# Peroxiredoxin-5 (5568784), Aedes aegypti [Q173J1]

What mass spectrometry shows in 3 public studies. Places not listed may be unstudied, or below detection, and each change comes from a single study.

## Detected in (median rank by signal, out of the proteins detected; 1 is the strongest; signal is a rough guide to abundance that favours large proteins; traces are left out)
• midgut [rank 320 of 2900 (1 study)]
• testis (Aedes aegypti with Wolbachia pipientis) [rank 620 of 2400 (1 study)]
• embryo (Aedes aegypti with Wolbachia pipientis) [rank 510 of 1000 (1 study)]
• Aag-2 cells (Aedes aegypti with Chikungunya virus) [rank 590 of 1300 (1 study)]
• Aag-2 cells [rank 660 of 1400 (1 study)]